**BT_0598 Putative nucleoside-diphosphate sugar epimerases/dehydrase, Bacteroides thetaiotaomicron**

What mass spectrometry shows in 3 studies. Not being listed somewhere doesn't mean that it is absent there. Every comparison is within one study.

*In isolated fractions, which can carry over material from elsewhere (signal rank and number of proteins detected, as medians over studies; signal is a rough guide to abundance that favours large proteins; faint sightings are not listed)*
cultured cells, membranes; rank 700 of 3200 (1 study)

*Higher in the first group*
rokA deletion in ppGpp0 background vs ppGpp0 alone, in whole cells of Bacteroides thetaiotaomicron VPI-5482: 1.7-fold (n=6)

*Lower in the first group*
egg-white protein vs yeast protein as sole carbon source, in Bacteroides thetaiotaomicron VPI-5482 cultures in minimal medium: quantified only in Yeast protein (n=4)
bamH deletion vs wild type, in total membrane fraction of Bacteroides thetaiotaomicron VPI-5482 cultured anaerobically in rich medium: 2-fold (n=3)